Tc00.1047053507795.100 (Mitochondrial ribosomal protein L3, putative) in Trypanosoma cruzi

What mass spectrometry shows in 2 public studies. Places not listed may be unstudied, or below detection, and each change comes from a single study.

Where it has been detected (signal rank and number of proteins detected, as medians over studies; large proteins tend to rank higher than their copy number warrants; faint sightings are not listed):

- epimastigotes: rank 2500 of 7500 (1 study)
- cultured cells: rank 1900 of 3200 (1 study)

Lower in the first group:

- metacyclic trypomastigotes vs epimastigotes, in Trypanosoma cruzi Sylvio X10 metacyclic trypomastigotes purified from culture vs Trypanosoma cruzi Sylvio X10 epimastigotes from axenic culture: 1.7× (n=4)
- amastigotes vs epimastigotes, in Trypanosoma cruzi Sylvio X10 amastigotes purified from infected H9-C2 cardiomyocyte cultures vs Trypanosoma cruzi Sylvio X10 epimastigotes from axenic culture: 3.9× (n=4)
- cell-derived trypomastigotes vs epimastigotes, in Trypanosoma cruzi Sylvio X10 cell culture-derived trypomastigotes from infected H9-C2 cardiomyocyte cultures vs Trypanosoma cruzi Sylvio X10 epimastigotes from axenic culture: 2.8× (n=4)